## Solanum lycopersicum LOC101267617 (AAA+ ATPase domain-containing protein)

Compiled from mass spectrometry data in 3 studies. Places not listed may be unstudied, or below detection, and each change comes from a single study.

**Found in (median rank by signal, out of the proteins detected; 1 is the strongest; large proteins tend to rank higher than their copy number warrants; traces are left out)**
stamen — no. 280 of 2100 (1 study)
leaf — no. 1400 of 2100 (1 study)

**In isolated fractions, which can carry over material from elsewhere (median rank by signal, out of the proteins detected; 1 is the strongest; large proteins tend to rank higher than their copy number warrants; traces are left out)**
phloem exudate — no. 510 of 1900 (1 study)